== Human MOLM-13 leukemia cell mitochondria after CRISPR targeting of COX4I1 versus control guide ==

COX4I1 is a nuclear-encoded core subunit of cytochrome c oxidase (Complex IV), the last enzyme of the mitochondrial respiratory chain, which passes electrons from cytochrome c to oxygen. Cas9-expressing MOLM-13 acute myeloid leukemia cells received a guide RNA against COX4I1 or a control guide targeting luciferase. Crude mitochondrial fractions were then isolated and their proteins compared.

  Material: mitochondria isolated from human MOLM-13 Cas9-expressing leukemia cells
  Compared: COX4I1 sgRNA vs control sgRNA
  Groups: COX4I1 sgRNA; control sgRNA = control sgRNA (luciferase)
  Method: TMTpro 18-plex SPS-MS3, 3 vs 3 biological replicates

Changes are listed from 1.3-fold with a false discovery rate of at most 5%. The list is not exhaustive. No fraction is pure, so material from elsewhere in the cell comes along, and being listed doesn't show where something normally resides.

Of 2100 proteins compared, 53 were higher and 62 lower in “COX4I1 sgRNA” than in “control sgRNA”.

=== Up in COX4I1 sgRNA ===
Protein transport protein Sec61 subunit gamma (SEC61G): 1.8-fold, 3/3 agree; Mitochondrial import inner membrane translocase subunit Tim23 (TIMM23): 1.8-fold, 3/3 agree; E3 ubiquitin-protein ligase UBR4 (UBR4): 1.6-fold, 3/3 agree; Charged multivesicular body protein 3 (CHMP3): 1.5-fold, 3/3 agree; Serine/arginine repetitive matrix protein 1 (SRRM1): 1.5-fold, 3/3 agree; Putative protein-lysine deacylase ABHD14B (ABHD14B): 1.5-fold, 3/3 agree; ADP-ribosylation factor-like protein 1 (ARL1): 1.5-fold, 3/3 agree; Azurocidin (AZU1): 1.5-fold, 3/3 agree.
Regulator of nonsense transcripts 1 (UPF1): 1.5-fold, 3/3 agree; Phospholipase A-2-activating protein (PLAA): 1.5-fold, 3/3 agree; Large ribosomal subunit protein uL15 (RPL27A): 1.5-fold, 3/3 agree; Small ribosomal subunit protein eS24 (RPS24): 1.5-fold, 3/3 agree; Transient receptor potential cation channel subfamily V member 2 (TRPV2): 1.4-fold, 3/3 agree; Pentatricopeptide repeat-containing protein 2, mitochondrial (PTCD2): 1.4-fold, 3/3 agree; Dimethyladenosine transferase (DIMT1): 1.4-fold, 3/3 agree; Reticulocalbin-2 (RCN2): 1.4-fold, 3/3 agree.
Heme A synthase COX15 (COX15): 1.4-fold, 3/3 agree; Small ribosomal subunit protein eS26 (RPS26): 1.4-fold, 3/3 agree; Large ribosomal subunit protein eL30 (RPL30): 1.4-fold, 3/3 agree; Microsomal glutathione S-transferase 1 (MGST1): 1.4-fold, 3/3 agree; Protein disulfide-isomerase (P4HB): 1.4-fold, 3/3 agree; Serine/threonine-protein kinase A-Raf (ARAF): 1.4-fold, 3/3 agree; Profilin-1 (PFN1): 1.4-fold, 3/3 agree; Translationally-controlled tumor protein (TPT1): 1.4-fold, 3/3 agree.
Large ribosomal subunit protein uL29 (RPL35): 1.4-fold, 3/3 agree; Peptidyl-prolyl cis-trans isomerase B (PPIB): 1.4-fold, 3/3 agree; Eukaryotic initiation factor 4A-II (EIF4A2): 1.4-fold, 3/3 agree; Voltage-gated potassium channel subunit beta-2 (KCNAB2): 1.4-fold, 3/3 agree; Small nuclear ribonucleoprotein-associated proteins B and B' (SNRPB): 1.4-fold, 3/3 agree; Transmembrane emp24 domain-containing protein 3 (TMED3): 1.4-fold, 3/3 agree; Annexin A5 (ANXA5): 1.4-fold, 3/3 agree; Small ribosomal subunit protein uS17 (RPS11): 1.4-fold, 3/3 agree.
Sodium/potassium-transporting ATPase subunit beta-3 (ATP1B3): 1.4-fold, 3/3 agree; Sialate O-acetylesterase (SIAE): 1.4-fold, 3/3 agree; BolA-like protein 2 (BOLA2): 1.4-fold, 3/3 agree; LRP chaperone MESD (MESD): 1.4-fold, 3/3 agree; Lysosome-associated membrane glycoprotein 1 (LAMP1): 1.4-fold, 3/3 agree; Lysophospholipid acyltransferase 5 (LPCAT3): 1.3-fold, 3/3 agree; Double-stranded RNA-binding protein Staufen homolog 2 (STAU2): 1.3-fold, 3/3 agree; 26S proteasome non-ATPase regulatory subunit 6 (PSMD6): 1.3-fold, 3/3 agree.
26S proteasome non-ATPase regulatory subunit 4 (PSMD4): 1.3-fold, 3/3 agree; Large ribosomal subunit protein eL33 (RPL35A): 1.3-fold, 3/3 agree; Calreticulin (CALR): 1.3-fold, 3/3 agree; Small ribosomal subunit protein uS9 (RPS16): 1.3-fold, 3/3 agree; Transmembrane emp24 domain-containing protein 9 (TMED9): 1.3-fold, 3/3 agree; Dolichyl-diphosphooligosaccharide--protein glycosyltransferase 48 kDa subunit (DDOST): 1.3-fold, 3/3 agree; Small ribosomal subunit protein uS3 (RPS3): 1.3-fold, 3/3 agree; Inosine-5'-monophosphate dehydrogenase 2 (IMPDH2): 1.3-fold, 3/3 agree.
Large ribosomal subunit protein eL18 (RPL18): 1.3-fold, 3/3 agree; Dol-P-Man:Man(5)GlcNAc(2)-PP-Dol alpha-1,3-mannosyltransferase (ALG3): 1.3-fold, 3/3 agree; Eukaryotic translation initiation factor 6 (EIF6): 1.3-fold, 3/3 agree; 26S proteasome non-ATPase regulatory subunit 12 (PSMD12): 1.3-fold, 3/3 agree; 14-3-3 protein eta (YWHAH): 1.3-fold, 3/3 agree.

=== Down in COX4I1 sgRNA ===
Cytochrome c oxidase subunit NDUFA4 (NDUFA4): 4.8-fold, 3/3 agree; Cytochrome c oxidase subunit 2 (MT-CO2): 4.8-fold, 3/3 agree; Cytochrome c oxidase subunit 6C (COX6C): 4.6-fold, 3/3 agree; Cytochrome c oxidase subunit 5A, mitochondrial (COX5A): 4-fold, 3/3 agree; Cytochrome c oxidase subunit 4 isoform 1, mitochondrial (COX4I1): 3.3-fold, 3/3 agree; Cytochrome c oxidase subunit 6B1 (COX6B1): 2.9-fold, 3/3 agree; Cytochrome c oxidase subunit 7C, mitochondrial (COX7C): 2.8-fold, 3/3 agree; Cytochrome c oxidase subunit 7A2, mitochondrial (COX7A2): 2.8-fold, 3/3 agree; Scaffold attachment factor B2 (SAFB2): 2.6-fold, 3/3 agree; Cytochrome c oxidase subunit 5B, mitochondrial (COX5B): 2.2-fold, 3/3 agree; Apolipoprotein B receptor (APOBR): 2-fold, 3/3 agree; Hematopoietic lineage cell-specific protein (HCLS1): 1.8-fold, 3/3 agree; Optic atrophy 3 protein (OPA3): 1.8-fold, 3/3 agree; Thiosulfate sulfurtransferase (TST): 1.7-fold, 3/3 agree; High mobility group protein B2 (HMGB2): 1.7-fold, 3/3 agree; Transmembrane protein 160 (TMEM160): 1.6-fold, 3/3 agree; Large ribosomal subunit protein mL50 (MRPL50): 1.6-fold, 3/3 agree; High mobility group protein B1 (HMGB1): 1.6-fold, 3/3 agree; RNA-binding protein with serine-rich domain 1 (RNPS1): 1.6-fold, 3/3 agree; Dihydrolipoyllysine-residue succinyltransferase component of 2-oxoglutarate dehydrogenase complex, mitochondrial (DLST): 1.6-fold, 3/3 agree; Nucleolar transcription factor 1 (UBTF): 1.6-fold, 3/3 agree; Translation machinery-associated protein 7 (TMA7): 1.6-fold, 3/3 agree; Succinate dehydrogenase [ubiquinone] iron-sulfur subunit, mitochondrial (SDHB): 1.6-fold, 3/3 agree; Bcl-2-associated transcription factor 1 (BCLAF1): 1.5-fold, 3/3 agree; Thioredoxin reductase 2, mitochondrial (TXNRD2): 1.5-fold, 3/3 agree; Prelamin-A/C (LMNA): 1.5-fold, 3/3 agree; Ribosome-binding protein 1 (RRBP1): 1.5-fold, 3/3 agree; Neuroblast differentiation-associated protein AHNAK (AHNAK): 1.5-fold, 3/3 agree; Succinate dehydrogenase [ubiquinone] flavoprotein subunit, mitochondrial (SDHA): 1.5-fold, 3/3 agree; Vasodilator-stimulated phosphoprotein (VASP): 1.5-fold, 3/3 agree.
Adenylate kinase 2, mitochondrial (AK2): 1.5-fold, 3/3 agree; TraB domain-containing protein (TRABD): 1.5-fold, 3/3 agree; SH3 domain-containing kinase-binding protein 1 (SH3KBP1): 1.5-fold, 3/3 agree; Serine/threonine-protein phosphatase PGAM5, mitochondrial (PGAM5): 1.5-fold, 3/3 agree; Glutaryl-CoA dehydrogenase, mitochondrial (GCDH): 1.4-fold, 3/3 agree; Cytochrome c oxidase subunit 7A2-like, mitochondrial (COX7A2L): 1.4-fold, 3/3 agree; Lamin-B2 (LMNB2): 1.4-fold, 3/3 agree; Acyl-protein thioesterase 1 (LYPLA1): 1.4-fold, 3/3 agree; Tripeptidyl-peptidase 1 (TPP1): 1.4-fold, 3/3 agree; OCIA domain-containing protein 1 (OCIAD1): 1.4-fold, 3/3 agree; Cytochrome b-c1 complex subunit 8 (UQCRQ): 1.4-fold, 3/3 agree; Cytochrome c oxidase assembly protein COX20, mitochondrial (COX20): 1.4-fold, 3/3 agree; Golgi apparatus protein 1 (GLG1): 1.4-fold, 3/3 agree; Torsin-1A-interacting protein 2 (TOR1AIP2): 1.4-fold, 3/3 agree; PML-RARA-regulated adapter molecule 1 (PRAM1): 1.4-fold, 3/3 agree; EH domain-containing protein 1 (EHD1): 1.4-fold, 3/3 agree; Mitochondrial carrier homolog 2 (MTCH2): 1.4-fold, 3/3 agree; Mitochondrial Rho GTPase 2 (RHOT2): 1.4-fold, 3/3 agree; RNA-binding protein FUS (FUS): 1.4-fold, 3/3 agree; Nucleoporin p54 (NUP54): 1.4-fold, 3/3 agree; Pre-mRNA-splicing factor SYF1 (XAB2): 1.4-fold, 3/3 agree; Golgi resident protein GCP60 (ACBD3): 1.3-fold, 3/3 agree; Lamina-associated polypeptide 2, isoforms beta/gamma (TMPO): 1.3-fold, 3/3 agree; DNA (cytosine-5)-methyltransferase 1 (DNMT1): 1.3-fold, 3/3 agree; DnaJ homolog subfamily C member 8 (DNAJC8): 1.3-fold, 3/3 agree; Vacuolar protein sorting-associated protein 33A (VPS33A): 1.3-fold, 3/3 agree; Poly [ADP-ribose] polymerase 1 (PARP1): 1.3-fold, 3/3 agree; NADH dehydrogenase [ubiquinone] 1 alpha subcomplex subunit 11 (NDUFA11): 1.3-fold, 3/3 agree; Lamin-B1 (LMNB1): 1.3-fold, 3/3 agree; Death-associated protein 1 (DAP): 1.3-fold, 3/3 agree.
Serine beta-lactamase-like protein LACTB, mitochondrial (LACTB): 1.3-fold, 3/3 agree; NADH dehydrogenase [ubiquinone] 1 beta subcomplex subunit 9 (NDUFB9): 1.3-fold, 3/3 agree.

The strongest decreases are nearly all Complex IV components: NDUFA4, MT-CO2, COX6C, COX5A, COX4I1 itself, COX6B1, COX7C, COX7A2 and COX5B. This fits the known dependence of Complex IV assembly on COX4I1, since subunits that cannot assemble are usually degraded. Increases are all small, under twofold.